**L-gulonate 3-dehydrogenase (GulDH) in Sus scrofa [D6BV38]**

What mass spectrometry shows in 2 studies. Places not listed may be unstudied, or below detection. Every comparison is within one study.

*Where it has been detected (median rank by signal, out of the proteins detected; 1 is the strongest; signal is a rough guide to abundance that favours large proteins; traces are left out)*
  vocal fold [#760 of 1600 (1 study)]
  small intestine submucosa [#720 of 1300 (1 study)]

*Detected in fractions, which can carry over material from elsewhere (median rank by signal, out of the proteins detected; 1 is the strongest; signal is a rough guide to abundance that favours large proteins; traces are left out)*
  seminal plasma, extracellular vesicles [#240 of 1800 (1 study)]